PC O-18:0_22:5

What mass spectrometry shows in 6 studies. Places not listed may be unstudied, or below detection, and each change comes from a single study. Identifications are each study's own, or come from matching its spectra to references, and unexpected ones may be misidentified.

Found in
- MIA PaCa-2 cells (Homo sapiens); 2 studies
- skeletal muscle (Danio rerio); 1 study
- HEK293 cells (Homo sapiens); 1 study
- RCC4 cells (Homo sapiens); 1 study
- testis (Mus musculus); 1 study
- CD8+ T cells (Mus musculus); 1 study

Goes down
- phosphoethanolamine (1 day) vs control medium [activated OT-I CD8+ T cells from mice expanded in culture]: 6× (n=5)
- phosphoethanolamine (3 days) vs control medium [activated OT-I CD8+ T cells from mice expanded in culture]: 7.6× (n=5)
- phosphoethanolamine (5 days) vs control medium [activated OT-I CD8+ T cells from mice expanded in culture]: 9.6× (n=5)
- Fads2 knockout vs wild type [testis of 8-10 week old male C57BL/6J mice]: 2.3× (n=3)